== Hordeum vulgare Dirigent protein (A0A287H538) ==

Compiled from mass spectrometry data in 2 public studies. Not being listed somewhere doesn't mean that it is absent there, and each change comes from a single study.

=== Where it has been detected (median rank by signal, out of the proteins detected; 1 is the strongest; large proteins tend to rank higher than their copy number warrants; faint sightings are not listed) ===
- root — no. 970 of 1900 (1 study)
- root tip — no. 2000 of 3900 (1 study)

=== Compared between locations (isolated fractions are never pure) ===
- Hordeum vulgare; shoot vs root, untreated: quantified only in root control (n=3)